NmrA-like family domain-containing protein 1 (NMRAL1), Equus caballus [F6Z832]

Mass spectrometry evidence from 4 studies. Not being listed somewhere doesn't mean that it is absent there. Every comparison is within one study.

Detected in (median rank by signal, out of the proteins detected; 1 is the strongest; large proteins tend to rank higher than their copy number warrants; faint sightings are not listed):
articular cartilage  no. 880 of 3000 (1 study)
common digital extensor tendon  no. 1800 of 3800 (1 study)
superficial digital flexor tendon  no. 2000 of 4600 (1 study)
deep digital flexor tendon  no. 1900 of 3900 (1 study)
myofibroblasts  no. 1800 of 3200 (1 study)
left atrium  no. 3000 of 4500 (1 study)
right atrium  no. 3200 of 4800 (1 study)
right ventricle  no. 3200 of 4600 (1 study)